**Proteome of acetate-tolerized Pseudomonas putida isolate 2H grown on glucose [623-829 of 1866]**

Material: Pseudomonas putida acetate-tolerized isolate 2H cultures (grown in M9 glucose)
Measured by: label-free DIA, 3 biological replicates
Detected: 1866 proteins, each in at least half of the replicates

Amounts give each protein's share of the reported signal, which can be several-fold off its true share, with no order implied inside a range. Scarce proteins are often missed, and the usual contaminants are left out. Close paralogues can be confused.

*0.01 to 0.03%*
ahpF (Alkyl hydroperoxide reductase subunit F) [P0A155]
algB (Alginate biosynthesis transcriptional regulatory protein AlgB) [Q88RJ6]
algC (Phosphomannomutase/phosphoglucomutase) [Q88C93]
amgK (N-acetylmuramate/N-acetylglucosamine kinase) [Q88QT3]
argA (Amino-acid acetyltransferase) [P0A0Z9]
argC2 (N-acetyl-gamma-glutamyl-phosphate reductase 2) [P59308]
aruG (Arginine N-succinyltransferase) [Q88EI3]
atpB (ATP synthase subunit a) [Q88BW8]
atpE (ATP synthase subunit c) [Q88BW9]
betB (Betaine aldehyde dehydrogenase) [Q88CW7]
bglX (Periplasmic beta-glucosidase) [Q88N13]
braF (Branched-chain amino acid ABC transporter, ATP-binding protein) [Q88NR7]
catA (Catechol 1,2-dioxygenase) [Q88GK8]
cheV-3 (Chemotaxis protein CheV) [Q88ER0]
cheZ (Protein phosphatase CheZ) [Q88EW3]
cmpX (CmpX protein) [Q88L48]
cobL (Precorrin-6Y C5,15-methyltransferase (Decarboxylating)) [Q88DJ5]
copB (Copper resistance protein B) [Q88C04]
cumA (Multicopper oxidase) [Q88P19]
cysA (Sulfate/thiosulfate import ATP-binding protein CysA) [Q88CL2]
cysG (Siroheme synthase) [Q88FT3]
cysH (Phosphoadenosine phosphosulfate reductase) [Q88KG2]
dapF-1 (Diaminopimelate epimerase) [Q88GD4]
dbpA (ATP-dependent RNA helicase DbpA) [Q88D75]
def1 (Peptide deformylase 1) [Q88RR1]
dnaB (Replicative DNA helicase) [Q88DF2]
dnaE (DNA-directed DNA polymerase) [Q88MG5]
dnaX (DNA polymerase III, gamma and tau subunits) [Q88F30]
elbB (Enhancing lycopene biosynthesis protein 2) [Q88CG1]
fabZ (3-hydroxyacyl-[acyl-carrier-protein] dehydratase FabZ) [Q88MG9]
fadB (Fatty acid oxidation complex subunit alpha) [Q88L02]
fadB1x (Enoyl-CoA hydratase/isomerase FadB1x) [Q88KS2]
folE1 (GTP cyclohydrolase 1 1) [Q88LV4]
folP (Dihydropteroate synthase) [Q88DV2]
fruB (Phosphotransferase system, fructose-specific EI/HPr/EIIA components) [Q88PQ5]
fumC (Fumarate hydratase class II) [Q88M20]
fumC-1 (Fumarate hydratase class II) [Q88PA6]
fusB (Elongation factor G 2) [Q88FI4]
glgX (Glycogen operon protein GlgX homolog) [Q88FN4]
glnD (Bifunctional uridylyltransferase/uridylyl-removing enzyme) [Q88MI2]
gloA (Lactoylglutathione lyase) [Q88GF8]
glxR (2-hydroxy-3-oxopropionate reductase) [Q88F01]
gnd (6-phosphogluconate dehydrogenase) [Q88FP6]
gor (Glutathione reductase) [Q88GA5]
greA (Transcription elongation factor GreA) [Q88DU7]
gshB (Glutathione synthetase) [Q88D35]
hemE (Uroporphyrinogen decarboxylase) [Q88CV6]
hexR (HTH-type transcriptional regulator HexR) [Q88P32]
hflX (GTPase HflX) [Q88DD4]
hisH (Imidazole glycerol phosphate synthase subunit HisH) [Q88R44]
hprA (Glycerate dehydrogenase) [Q88PT6]
hslV (ATP-dependent protease subunit HslV) [Q88D28]
ispH (4-hydroxy-3-methylbut-2-enyl diphosphate reductase) [Q88Q89]
kdsA1 (2-dehydro-3-deoxyphosphooctonate aldolase 1) [Q88MG0]
lepB (Signal peptidase I) [Q88MY6]
lipB (Octanoyltransferase) [Q88DM4]
lldD (L-lactate dehydrogenase) [Q88DT3]
lpxA (Acyl-[acyl-carrier-protein]--UDP-N-acetylglucosamine O-acyltransferase) [Q88MG8]
lysA-1 (Diaminopimelate decarboxylase) [Q88L58]
moaB-1 (Molybdenum cofactor biosynthesis protein B) [Q88L15]
mqo3 (Probable malate:quinone oxidoreductase 3) [Q88IS4]
mreC (Rod shape determining protein MreC) [Q88PB6]
msbA (ATP-dependent lipid A-core flippase) [Q88D92]
msrA (Peptide methionine sulfoxide reductase MsrA) [Q88QZ8]
mupP (N-acetylmuramic acid 6-phosphate phosphatase) [Q88M11]
murC (UDP-N-acetylmuramate--L-alanine ligase) [Q88N75]
nadB (L-aspartate oxidase) [Q88MZ2]
nagZ (Beta-hexosaminidase) [Q88KZ4]
ndh (NADH dehydrogenase) [Q88Q70]
ntrC (Two-component response regulator NtrC) [Q88CY1]
ohr (Organic hydroperoxide resistance protein) [Q88LR9]
omlA (Outer membrane protein assembly factor BamE) [Q88DT8]
parE (DNA topoisomerase 4 subunit B) [Q88DB2]
pcnB (Poly(A) polymerase I) [Q88DX1]
pedE (Quinoprotein alcohol dehydrogenase PedE) [Q88JH5]
pet18 (Aminopyrimidine aminohydrolase) [Q88I17]
petC (Ubiquinol--cytochrome c reductase, cytochrome c1) [Q88N93]
phaA (Poly(3-hydroxyalkanoate) polymerase 1) [Q88D25]
phaJ1 (Enoyl-CoA hydratase, R-specific) [Q88EB4]
potG (Polyamine-transporting ATPase) [Q88CK1]
ppc (Phosphoenolpyruvate carboxylase) [Q88MR4]
PP_0112 (ABC transporter, periplasmic binding protein, putative) [Q88RL7]
PP_0167 (Toxin secretion ATP-binding protein) [Q88RG3]
PP_0168 (Surface adhesion protein, putative) [Q88RG2]
PP_0173 (Transcriptional factor-related protein) [Q88RF7]
PP_0183 (Glutathione S-transferase family protein) [Q88RE7]
PP_0188 (Uroporphyrin-III C-methyltransferase, putative) [Q88RE3]
PP_0370 (Acyl-CoA dehydrogenase family protein) [Q88QW4]
PP_0428 (HIT family protein) [Q88QR0]
PP_0566 (Translation initiation factor SUI1) [Q88QC8]
PP_0591 (Adenine deaminase) [Q88QA3]
PP_0640 (ATPase AAA-type core domain-containing protein) [Q88Q58]
PP_0657 (Amino acid ABC transporter, periplasmic amino acid-binding protein, putative) [Q88Q41]
PP_0711 (Hydrolase, isochorismatase family) [Q88PY7]
PP_0759 (Peptidase M48 domain-containing protein) [Q88PT9]
PP_0763 (Medium-chain-fatty-acid CoA ligase) [Q88PT5]
PP_0765 (Adhesin) [Q88PT3]
PP_0773 (OmpA family protein) [Q88PS5]
PP_0852 (Transcriptional regulator, Cro/CI family) [Q88PJ8]
PP_0998 (DUF5064 domain-containing protein) [Q88P55]
PP_1016 (Sugar ABC transporter, permease protein) [Q88P37]
PP_1098 (ATP-binding protein, Mrp/Nbp35 family) [Q88NV6]
PP_1131 (Outer membrane lipoprotein, putative) [Q88NS3]
PP_1134 (FAD-dependent protein C-terminal domain-containing protein) [Q88NS1]
PP_1236 (Glycine cleavage system transcriptional repressor, putative) [Q88NH3]
PP_1309 (Z-ring associated protein G) [Q88NA3]
PP_1314 (Oxidoreductase, aldo/keto reductase family) [Q88N98]
PP_1347 (Glutathione S-transferase family protein) [Q88N68]
PP_1389 (Oxaloacetate decarboxylase) [Q88N27]
PP_1423 (tRNA-modifying protein YgfZ) [Q88MZ5]
PP_1518 (DUF4197 domain-containing protein) [Q88MQ2]
PP_1616 (D-isomer specific 2-hydroxyacid dehydrogenase family protein) [Q88MF5]
PP_1658 (Nucleoprotein/polynucleotide-associated enzyme) [Q88MB6]
PP_1668 (DnaA family protein) [Q88MA6]
PP_1789 (Hydrolase, haloacid dehalogenase-like family) [Q88LY7]
PP_1826 (Hydrolase, isochorismatase family) [Q88LV1]
PP_1845 (Enoyl-CoA hydratase/isomerase family protein) [Q88LT2]
PP_1876 (ATP/GTP-binding protein of the AAA+ family) [Q88LQ3]
PP_1895 (ABC transporter, ATP-binding protein) [Q88LN4]
PP_1908 (Peptidase, putative) [Q88LM2]
PP_1992 (Semialdehyde dehydrogenase family protein) [Q88LE2]
PP_2099 (DUF469 domain-containing protein) [Q88L36]
PP_2105 (DUF883 domain-containing protein) [Q88L30]
PP_2182 (ProQ/FinO domain-containing protein) [Q88KV7]
PP_2187 (Universal stress protein family) [Q88KV2]
PP_2292 (Uncharacterized protein) [Q88KJ8]
PP_2325 (2-dehydropantoate 2-reductase) [Q88KG5]
PP_2331 (Inactive transglutaminase fused to 7 transmembrane helices) [Q88KF9]
PP_2355 (Response regulator) [Q88KD5]
PP_2364 (Peptidase M14 domain-containing protein) [Q88KC6]
PP_2370 (DUF934 domain-containing protein) [Q88KC0]
PP_2867 (Pyridine nucleotide-disulphide oxidoreductase family protein) [Q88IY2]
PP_2932 (Amidase family protein) [Q88IR7]
PP_2947 (Transcriptional regulator MvaT, P16 subunit, putative) [Q88IQ2]
PP_3095 (Chaperone-associated ATPase, putative) [Q88IA4]
PP_3108 (Rhs-related protein) [Q88I91]
PP_3496 (Endoribonuclease L-PSP) [Q88H65]
PP_3680 (OLD protein-like TOPRIM domain-containing protein) [Q88GP0]
PP_3705 (Uncharacterized protein) [Q88GL6]
PP_3754 (Beta-ketothiolase) [Q88GH0]
PP_3761 (Sensor histidine kinase/response regulator) [Q88GG3]
PP_3779 (Transcriptional regulator, LysR family) [Q88GE5]
PP_3904 (Uncharacterized protein) [Q88G22]
PP_4017 (JmjC domain-containing protein) [Q88FR6]
PP_4147 (Peptide ABC transporter, periplamic peptide-binding protein) [Q88FF0]
PP_4243 (Pyoverdine synthetase) [Q88F56]
PP_4259 (Iron-sulfur cluster-binding protein) [Q88F40]
PP_4260 (FixH family protein) [Q88F39]
PP_4268 (Nucleoid-associated protein PP_4268) [Q88F31]
PP_4283 (Transcriptional regulator, GntR family) [Q88F16]
PP_4421 (Aminotransferase, class III) [Q88EN3]
PP_4570 (Aspartyl/asparaginy/proline hydroxylase domain-containing protein) [Q88E96]
PP_4588 (Nitroreductase family protein) [Q88E78]
PP_4646 (Ferredoxin--NADP+ reductase, putative) [Q88E22]
PP_4696 (Nitrogen regulation protein NR(I)) [Q88DX2]
PP_4704 (DUF748 domain-containing protein) [Q88DW4]
PP_4766 (ATP-dependent RNA helicase, DEAD box family) [Q88DQ7]
PP_4787 (PhoH family protein) [Q88DN7]
PP_4789 (Metal ion transporter, putative) [Q88DN5]
PP_4819 (Zinc finger/thioredoxin putative domain-containing protein) [Q88DK6]
PP_4867 (Branched-chain amino acid ABC transporter, periplasmic amino acid-binding protein) [Q88DF8]
PP_4923 (Outer membrane efflux protein) [Q88DA4]
PP_4931 (FAD dependent oxidoreductase domain-containing protein) [Q88D96]
PP_4969 (DUF1090 domain-containing protein) [Q88D58]
PP_4975 (Long-chain acyl-CoA thioester hydrolase family protein) [Q88D52]
PP_5055 (Rhodanese domain protein) [Q88CX5]
PP_5084 (Penicillin-binding protein) [Q88CU6]
PP_5127 (Ribosomal RNA large subunit methyltransferase I) [Q88CQ3]
PP_5182 (Aminotransferase, class III) [Q88CJ8]
PP_5184 (Glutamine synthetase, putative) [Q88CJ6]
PP_5196 (Iron ABC transporter, periplasmic iron-binding protein, putative) [Q88CI5]
PP_5201 (UPF0149 protein PP_5201) [Q88CI0]
PP_5232 (Transcriptional regulator SutA RNAP-binding domain-containing protein) [Q88CE9]
PP_5295 (YicC family protein) [Q88C88]
PP_5304 (Lipoprotein, putative) [Q88C79]
PP_5309 (Transcriptional regulator, LysR family) [Q88C74]
PP_5311 (Signal transduction protein) [Q88C72]
PP_5324 (Response regulator) [Q88C59]
PP_5393 (Metal-binding chaperone) [Q88BZ0]
pqqC (Pyrroloquinoline-quinone synthase) [Q88QV6]
ptxS (HTH-type transcriptional regulator PtxS) [Q88HH7]
quiP (Acyl-homoserine lactone acylase QuiP) [Q88NU6]
rbfA (Ribosome-binding factor A) [Q88DV8]
rhdA-2 (Sulfurtransferase) [Q88DC0]
ribA (GTP cyclohydrolase-2) [Q88QH1]
rimO (Ribosomal protein uS12 methylthiotransferase RimO) [Q88NL0]
rlmE (Ribosomal RNA large subunit methyltransferase E) [Q88DV0]
rlmL (Ribosomal RNA large subunit methyltransferase K/L) [Q88L39]
rlmN (Dual-specificity RNA methyltransferase RlmN) [Q88PK0]
rpiA (Ribose-5-phosphate isomerase A) [Q88CN0]
rpmD (Large ribosomal subunit protein uL30) [Q88QL7]
rpoZ (DNA-directed RNA polymerase subunit omega) [Q88C82]
rsfS (Ribosomal silencing factor RsfS) [Q88DL6]
rsmH (Ribosomal RNA small subunit methyltransferase H) [Q88N84]
rsmI (Ribosomal RNA small subunit methyltransferase I) [Q88N86]
sdhD (Succinate dehydrogenase, hydrophobic membrane anchor protein) [Q88FA6]
ssb (Single-stranded DNA-binding protein) [Q88QK5]
thrB (Homoserine kinase) [Q88RK8]
tpiA (Triosephosphate isomerase) [Q88DV4]
trx-1 (Thioredoxin) [Q88QI2]
ttg2C (Toluene tolerance ABC transporter, periplasmic substrate-binding protein) [Q88P92]
ttgA (Probable efflux pump periplasmic linker TtgA) [Q88N30]
ubiG (Ubiquinone biosynthesis O-methyltransferase) [Q88M10]
uvrB (UvrABC system protein B) [Q88LF9]
vacJ (VacJ lipoprotein) [Q88KX6]
xenB (Xenobiotic reductase B) [Q88PD0]
zapE (Cell division protein ZapE) [Q88NA0]